== Drosophila melanogaster CG2059 – sn-1-specific diacylglycerol lipase ABHD11 ==

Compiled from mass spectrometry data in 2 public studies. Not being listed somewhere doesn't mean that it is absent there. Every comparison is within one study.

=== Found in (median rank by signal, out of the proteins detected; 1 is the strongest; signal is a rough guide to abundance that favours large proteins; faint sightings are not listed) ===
* head — #2700 of 5300 (1 study)

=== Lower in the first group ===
* salm knockdown vs wild type — indirect flight muscles of adult Drosophila melanogaster — 1.9-fold (n=2)

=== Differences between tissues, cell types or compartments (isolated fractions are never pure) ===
* jump muscle vs flight muscle — Drosophila melanogaster — 4.8-fold lower (n=2)